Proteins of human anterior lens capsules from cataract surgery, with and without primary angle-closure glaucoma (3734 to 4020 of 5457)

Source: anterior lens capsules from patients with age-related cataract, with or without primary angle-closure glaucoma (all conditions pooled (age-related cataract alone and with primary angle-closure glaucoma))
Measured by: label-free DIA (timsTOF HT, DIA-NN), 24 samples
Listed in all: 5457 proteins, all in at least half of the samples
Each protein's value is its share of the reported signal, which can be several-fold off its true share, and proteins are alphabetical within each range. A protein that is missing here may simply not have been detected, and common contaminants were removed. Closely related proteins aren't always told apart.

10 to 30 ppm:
AAAS (Aladin); ABCA8 (ABC-type organic anion transporter ABCA8); ABCB10 (ATP-binding cassette sub-family B member 10, mitochondrial); ABI3BP (Target of Nesh-SH3); ADD3 (Gamma-adducin); ADGRA3 (Adhesion G protein-coupled receptor A3); ADH7 (All-trans-retinol dehydrogenase [NAD(+)] ADH7); ADSS1 (Adenylosuccinate synthetase isozyme 1); AGAP1 (Arf-GAP with GTPase, ANK repeat and PH domain-containing protein 1); ALDH1A2 (Retinal dehydrogenase 2); ALG12 (Dol-P-Man:Man(7)GlcNAc(2)-PP-Dol alpha-1,6-mannosyltransferase); AMPD3 (AMP deaminase 3); ANKRD13A (Ankyrin repeat domain-containing protein 13A); ANO10 (Anoctamin-10); ANO6 (Anoctamin-6); AP1S2 (AP-1 complex subunit sigma-2); APOM (Apolipoprotein M); ARFGAP3 (ADP-ribosylation factor GTPase-activating protein 3); ARHGEF1 (Rho guanine nucleotide exchange factor 1); ATL1 (Atlastin-1).
ATXN2 (Ataxin-2); BAG1 (BAG family molecular chaperone regulator 1); BCAS2 (Pre-mRNA-splicing factor SPF27); BCS1L (Mitochondrial chaperone BCS1); BOLA1 (BolA-like protein 1); C19orf12 (Protein C19orf12); CAMK1 (Calcium/calmodulin-dependent protein kinase type 1); CCDC80 (Coiled-coil domain-containing protein 80); CCDC91 (Coiled-coil domain-containing protein 91); CCN2 (CCN family member 2); CD44 (CD44 antigen); CD82 (CD82 antigen); CDC16 (Cell division cycle protein 16 homolog); CDC42EP4 (Cdc42 effector protein 4); CDK6 (Cyclin-dependent kinase 6); CDK9 (Cyclin-dependent kinase 9); CHCHD1 (Small ribosomal subunit protein mS37); CHI3L1 (Chitinase-3-like protein 1); CHM (Rab proteins geranylgeranyltransferase component A 1); CHST4 (Carbohydrate sulfotransferase 4).
CIAO3 (Cytosolic iron-sulfur assembly component 3); CISD3 (CDGSH iron-sulfur domain-containing protein 3, mitochondrial); CLEC3B (Tetranectin); CLN8 (Protein CLN8); CNN1 (Calponin-1); CNOT10 (CCR4-NOT transcription complex subunit 10); COMMD5 (COMM domain-containing protein 5); COMMD7 (COMM domain-containing protein 7); COMTD1 (Catechol O-methyltransferase domain-containing protein 1); COQ9 (Ubiquinone biosynthesis protein COQ9, mitochondrial); COX15 (Heme A synthase COX15); CPTP (Ceramide-1-phosphate transfer protein); CRADD (Death domain-containing protein CRADD); CRBN (Protein cereblon); CRY2 (Cryptochrome-2); CSNK1D (Casein kinase I isoform delta); CSTF1 (Cleavage stimulation factor subunit 1); CTSG (Cathepsin G); CWF19L1 (CWF19-like protein 1); CYP20A1 (Cytochrome P450 20A1).
CYP51A1 (Lanosterol 14-alpha demethylase); CYTH1 (Cytohesin-1); DBR1 (Lariat debranching enzyme); DCAF1 (DDB1- and CUL4-associated factor 1); DCAF7 (DDB1- and CUL4-associated factor 7); DCDC2 (Doublecortin domain-containing protein 2); DCT (L-dopachrome tautomerase); DDHD2 (Triacylglycerol hydrolase DDHD2); DENND4A (C-myc promoter-binding protein); DENND4C (DENN domain-containing protein 4C); DHRS13 (Dehydrogenase/reductase SDR family member 13); DHRS2 (Dehydrogenase/reductase SDR family member 2, mitochondrial); DVL2 (Segment polarity protein dishevelled homolog DVL-2); ECHDC3 (Enoyl-CoA hydratase domain-containing protein 3, mitochondrial); ECSIT (Evolutionarily conserved signaling intermediate in Toll pathway, mitochondrial); EFEMP2 (EGF-containing fibulin-like extracellular matrix protein 2); EIF2B2 (Translation initiation factor eIF2B subunit beta); EIF2B3 (Translation initiation factor eIF2B subunit gamma); EML3 (Echinoderm microtubule-associated protein-like 3); ENPP4 (Bis(5'-adenosyl)-triphosphatase ENPP4).
ENY2 (Transcription and mRNA export factor ENY2); EPB41L4A (Band 4.1-like protein 4A); ERG28 (Ergosterol biosynthetic protein 28 homolog); F11 (Coagulation factor XI); FADS3 (Fatty acid desaturase 3); FBLN5 (Fibulin-5); FBXO22 (F-box only protein 22); FHIP2A (FHF complex subunit HOOK interacting protein 2A); FKRP (Ribitol 5-phosphate transferase FKRP); FLCN (Folliculin); FMR1 (Fragile X messenger ribonucleoprotein 1); FRY (Protein furry homolog); GADD45GIP1 (Large ribosomal subunit protein mL64); GAK (Cyclin-G-associated kinase); GALK2 (N-acetylgalactosamine kinase); GALT (Galactose-1-phosphate uridylyltransferase); GLCE (D-glucuronyl C5-epimerase); GNA11 (Guanine nucleotide-binding protein subunit alpha-11); GNAZ (Guanine nucleotide-binding protein G(z) subunit alpha); GPKOW (G-patch domain and KOW motifs-containing protein).
GPR107 (Protein GPR107); GSTA4 (Glutathione S-transferase A4); GTF3C2 (General transcription factor 3C polypeptide 2); HABP2 (Factor VII-activating protease); HAT1 (Histone acetyltransferase type B catalytic subunit); HBZ (Hemoglobin subunit zeta); HCCS (Holocytochrome c-type synthase); HOOK1 (Protein Hook homolog 1); HSPA14 (Heat shock 70 kDa protein 14); IMPA2 (Inositol monophosphatase 2); INTS13 (Integrator complex subunit 13); JPH2 (Junctophilin-2); KCTD12 (BTB/POZ domain-containing protein KCTD12); KDM1A (Lysine-specific histone demethylase 1A); KIF21A (Kinesin-like protein KIF21A); LETM1 (Mitochondrial proton/calcium exchanger protein); LOXL3 (Lysyl oxidase homolog 3); LPCAT1 (Lysophosphatidylcholine acyltransferase 1); LRRC14 (Leucine-rich repeat-containing protein 14); LRRC40 (Leucine-rich repeat-containing protein 40).
LSG1 (Large subunit GTPase 1 homolog); LSM12 (Protein LSM12); LUC7L3 (Luc7-like protein 3); MAN1B1 (Endoplasmic reticulum mannosyl-oligosaccharide 1,2-alpha-mannosidase); MANBA (Beta-mannosidase); MAP3K20 (Mitogen-activated protein kinase kinase kinase 20); MAP4K3 (Mitogen-activated protein kinase kinase kinase kinase 3); MAPK14 (Mitogen-activated protein kinase 14); MAPRE2 (Microtubule-associated protein RP/EB family member 2); MCM3 (DNA replication licensing factor MCM3); MCM5 (DNA replication licensing factor MCM5); ME3 (NADP-dependent malic enzyme, mitochondrial); MEPCE (7SK snRNA methylphosphate capping enzyme); METTL26 (Methyltransferase-like 26); MIDEAS (Mitotic deacetylase-associated SANT domain protein); MOSPD2 (Motile sperm domain-containing protein 2); MPO (Myeloperoxidase); MRPL14 (Large ribosomal subunit protein uL14m); MRPS17 (Small ribosomal subunit protein uS17m); MRTFA (Myocardin-related transcription factor A).
MTA3 (Metastasis-associated protein MTA3); MVB12A (Multivesicular body subunit 12A); MYBBP1A (Myb-binding protein 1A); MYL1 (Myosin light chain 1/3, skeletal muscle isoform); NAT1 (Arylamine N-acetyltransferase 1); NCBP1 (Nuclear cap-binding protein subunit 1); NCDN (Neurochondrin); NDRG3 (Protein NDRG3); NEDD1 (Protein NEDD1); NELFB (Negative elongation factor B); NF1 (Neurofibromin); NHP2 (H/ACA ribonucleoprotein complex subunit 2); NIBAN2 (Protein Niban 2); NISCH (Nischarin); NMNAT1 (Nicotinamide/nicotinic acid mononucleotide adenylyltransferase 1); NOL3 (Nucleolar protein 3); NPR3 (Atrial natriuretic peptide receptor 3); NRM (Nurim); NT5DC1 (5'-nucleotidase domain-containing protein 1); NUDT9 (ADP-ribose pyrophosphatase, mitochondrial).
NUP37 (Nucleoporin Nup37); NUP62 (Nuclear pore glycoprotein p62); OGFOD3 (2-oxoglutarate and iron-dependent oxygenase domain-containing protein 3); OSBPL2 (Oxysterol-binding protein-related protein 2); OXSM (3-oxoacyl-[acyl-carrier-protein] synthase, mitochondrial); PARD3 (Partitioning defective 3 homolog); PARL (Presenilin-associated rhomboid-like protein, mitochondrial); PARP4 (Protein mono-ADP-ribosyltransferase PARP4); PBDC1 (Protein PBDC1); PBRM1 (Protein polybromo-1); PCMTD1 (Protein-L-isoaspartate O-methyltransferase domain-containing protein 1); PDF (Peptide deformylase, mitochondrial); PFDN5 (Prefoldin subunit 5); PFKFB3 (6-phosphofructo-2-kinase/fructose-2,6-bisphosphatase 3); PGM2L1 (Glucose 1,6-bisphosphate synthase); PHYH (Phytanoyl-CoA dioxygenase, peroxisomal); PHYKPL (5-phosphohydroxy-L-lysine phospho-lyase); PIGO (GPI ethanolamine phosphate transferase 3, catalytic subunit); PIK3C3 (Phosphatidylinositol 3-kinase catalytic subunit type 3); PIP5K1C (Phosphatidylinositol 4-phosphate 5-kinase type-1 gamma).
PKN2 (Serine/threonine-protein kinase N2); PLPP6 (Polyisoprenoid diphosphate/phosphate phosphohydrolase PLPP6); PLXND1 (Plexin-D1); PODN (Podocan); POLG2 (DNA polymerase subunit gamma-2); POLR2C (DNA-directed RNA polymerase II subunit RPB3); PPAT (Amidophosphoribosyltransferase); PPCDC (Phosphopantothenoylcysteine decarboxylase); PPFIBP1 (Liprin-beta-1); PPIG (Peptidyl-prolyl cis-trans isomerase G); PPP1R3E (Protein phosphatase 1 regulatory subunit 3E); PPP2R5E (Serine/threonine-protein phosphatase 2A 56 kDa regulatory subunit epsilon isoform); PREPL (Prolyl endopeptidase-like); PRKAB2 (5'-AMP-activated protein kinase subunit beta-2); PRPF38A (Pre-mRNA-splicing factor 38A); PRRC2C (Protein PRRC2C); PSMD10 (26S proteasome non-ATPase regulatory subunit 10); PSPC1 (Paraspeckle component 1); PTPN9 (Tyrosine-protein phosphatase non-receptor type 9); PTRH2 (Peptidyl-tRNA hydrolase 2, mitochondrial).
QPCTL (Glutaminyl-peptide cyclotransferase-like protein); RAB11FIP1 (Rab11 family-interacting protein 1); RAB28 (Ras-related protein Rab-28); RAB32 (Ras-related protein Rab-32); RAB39B (Ras-related protein Rab-39B); RAB3A (Ras-related protein Rab-3A); RAB4B (Ras-related protein Rab-4B); RABEP2 (Rab GTPase-binding effector protein 2); RASGRF2 (Ras-specific guanine nucleotide-releasing factor 2); RBBP5 (Retinoblastoma-binding protein 5); RBM22 (Pre-mRNA-splicing factor RBM22); RBM25 (RNA-binding protein 25); RFC2 (Replication factor C subunit 2); RHOT2 (Mitochondrial Rho GTPase 2); RNF114 (E3 ubiquitin-protein ligase RNF114); RPL39/RPL39P5 (Large ribosomal subunit protein eL39); S100A14 (Protein S100-A14); SAP130 (Histone deacetylase complex subunit SAP130); SBF2 (Myotubularin-related protein 13); SCYL1 (N-terminal kinase-like protein).
SEC23B (Protein transport protein Sec23B); SEC24B (Protein transport protein Sec24B); SERAC1 (Protein SERAC1); SERPINA7 (Thyroxine-binding globulin); SFRP5 (Secreted frizzled-related protein 5); SLAIN2 (SLAIN motif-containing protein 2); SLC25A19 (Mitochondrial thiamine pyrophosphate carrier); SLC25A42 (Mitochondrial coenzyme A transporter SLC25A42); SLC66A2 (Solute carrier family 66 member 2); SLC9A9 (Sodium/hydrogen exchanger 9); SLPI (Antileukoproteinase); SMAD4 (Mothers against decapentaplegic homolog 4); SMAP1 (Stromal membrane-associated protein 1); SMARCE1 (SWI/SNF-related matrix-associated actin-dependent regulator of chromatin subfamily E member 1); SNX33 (Sorting nexin-33); SPAG7 (Sperm-associated antigen 7); SRGAP3 (SLIT-ROBO Rho GTPase-activating protein 3); SRRM1 (Serine/arginine repetitive matrix protein 1); STARD10 (START domain-containing protein 10); STAT2 (Signal transducer and activator of transcription 2).
STAT6 (Signal transducer and activator of transcription 6); STRIP1 (Striatin-interacting protein 1); STX17 (Syntaxin-17); SULF1 (Extracellular sulfatase Sulf-1); SYNM (Synemin); TAOK1 (Serine/threonine-protein kinase TAO1); TASOR (Protein TASOR); TBC1D23 (TBC1 domain family member 23); TBL3 (Transducin beta-like protein 3); TCEAL4/TCEAL2 (Transcription elongation factor A protein-like 4); TEAD1 (Transcriptional enhancer factor TEF-1); TGOLN2 (Trans-Golgi network integral membrane protein 2); THBS1 (Thrombospondin-1); TIMM17B (Mitochondrial import inner membrane translocase subunit Tim17-B); TIMMDC1 (Complex I assembly factor TIMMDC1, mitochondrial); TIMP1 (Metalloproteinase inhibitor 1); TIMP2 (Metalloproteinase inhibitor 2); TM9SF1 (Transmembrane 9 superfamily member 1); TMCO1 (Calcium load-activated calcium channel); TPRKB (EKC/KEOPS complex subunit TPRKB).
TRAPPC10 (Trafficking protein particle complex subunit 10); TRAPPC11 (Trafficking protein particle complex subunit 11); TRAPPC9 (Trafficking protein particle complex subunit 9); TRIM21 (E3 ubiquitin-protein ligase TRIM21); TRIM4 (E3 ubiquitin-protein ligase TRIM4); TRIM56 (E3 ubiquitin-protein ligase TRIM56); TRMT6 (tRNA (adenine(58)-N(1))-methyltransferase non-catalytic subunit TRM6); UBAC1 (Ubiquitin-associated domain-containing protein 1); UBE2E1/UBE2E3/UBE2E2 (Ubiquitin-conjugating enzyme E2 E1); UBTF (Nucleolar transcription factor 1); UPF2 (Regulator of nonsense transcripts 2); URI1 (Unconventional prefoldin RPB5 interactor 1); USP4 (Ubiquitin carboxyl-terminal hydrolase 4); VMA21 (Vacuolar ATPase assembly integral membrane protein VMA21); VPS37C (Vacuolar protein sorting-associated protein 37C); VPS53 (Vacuolar protein sorting-associated protein 53 homolog); VWA2 (von Willebrand factor A domain-containing protein 2); WASHC2A (WASH complex subunit 2A); WBP11 (WW domain-binding protein 11); WDR24 (GATOR2 complex protein WDR24).
WDR43 (WD repeat-containing protein 43); WDR91 (WD repeat-containing protein 91); WSCD1 (Sialate:O-sulfotransferase 1); XPO4 (Exportin-4); YIF1B (Protein YIF1B); ZC3H14 (Zinc finger CCCH domain-containing protein 14); ZRANB2 (Zinc finger Ran-binding domain-containing protein 2).